## PP_2943 Cytochrome c551 peroxidase in Pseudomonas putida

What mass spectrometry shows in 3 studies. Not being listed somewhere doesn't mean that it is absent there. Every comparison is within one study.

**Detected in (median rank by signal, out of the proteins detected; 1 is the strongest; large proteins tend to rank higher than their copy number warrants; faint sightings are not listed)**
- cultured cells; rank 1900 of 2900 (2 studies, 1500 to 2300)

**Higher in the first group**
- Pseudomonas putida KT2440 wild-type cells carrying plasmid pTE518 | 1 g/L isoprenol vs glucose | quantified only in 1 g/L isoprenol (n=2)
- Pseudomonas putida KT2440 cells | 50 uM PQQ vs DMSO, start-phase culture | 1.8-fold (n=4)